Bacteroides thetaiotaomicron lepA, Elongation factor 4 [Q8AA33]

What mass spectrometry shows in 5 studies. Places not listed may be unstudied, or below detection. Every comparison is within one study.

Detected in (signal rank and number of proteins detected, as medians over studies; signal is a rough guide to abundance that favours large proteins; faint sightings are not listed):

• cultured cells [#740 of 1900 (4 studies, 450 to 930)]
• cultured cells (Bacteroides thetaiotaomicron with Agathobacter rectalis) [#900 of 2000 (1 study)]

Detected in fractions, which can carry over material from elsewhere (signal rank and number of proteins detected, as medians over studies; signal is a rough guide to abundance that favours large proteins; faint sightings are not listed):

• cultured cells, membranes [#730 of 3200 (1 study)]

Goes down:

• bamH deletion vs wild type [total membrane fraction of Bacteroides thetaiotaomicron VPI-5482 cultured anaerobically in rich medium]: 1.6-fold (n=3)
• rokA (glucokinase) deletion vs wild type [whole cells of Bacteroides thetaiotaomicron VPI-5482]: 1.7-fold (n=5)